== Sus scrofa Store-operated calcium entry-associated regulatory factor (SARAF) [A0A287AGS1] ==

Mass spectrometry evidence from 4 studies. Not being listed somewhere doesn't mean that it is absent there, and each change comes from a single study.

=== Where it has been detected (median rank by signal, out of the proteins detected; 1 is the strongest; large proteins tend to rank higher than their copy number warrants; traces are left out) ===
- pancreas — #2800 of 6000 (1 study)
- granulosa cells — #2700 of 4300 (1 study)
- pituitary gland — #4200 of 6400 (1 study)
- anterior pituitary cells — #4500 of 6400 (1 study)